# LIG4 (DNA ligase 4), Arabidopsis thaliana

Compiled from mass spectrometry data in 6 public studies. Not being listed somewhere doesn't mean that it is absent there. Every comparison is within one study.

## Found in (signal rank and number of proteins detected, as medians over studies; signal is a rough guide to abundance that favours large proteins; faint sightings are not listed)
* whole plant | #5100 of 8400 (2 studies, 4300 to 5800)

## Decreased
* seeds of Arabidopsis thaliana accession Cvi-0 | imbibed (48 h) vs after-ripened seeds, monosomal fraction | quantified only in Cvi AR mono (n=3)

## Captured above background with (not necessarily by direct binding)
* streptavidin pull-downs from 10-day-old Arabidopsis thaliana seedlings | PININ-TurboID vs TurboID-YFP control | quantified only in PININ-TurboID (n=3)
* biotin-labelled streptavidin pull-downs from transgenic Arabidopsis thaliana seedlings expressing nuclear TurboID-YFP | histone H2B-TurboID pull-down vs nuclear TurboID-YFP control | 3.3x (n=3)

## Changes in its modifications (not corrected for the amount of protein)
* S1058 phosphorylation (Q9LL84): Arabidopsis thaliana suspension cell cultures | phosphate vs phosphate-starved | 5.2x lower (n=4)
* S987 and/or T991 and/or S997 phosphorylation (Q9LL84): Arabidopsis thaliana suspension cell cultures | phosphite vs phosphate-starved | 5.7x lower (n=3)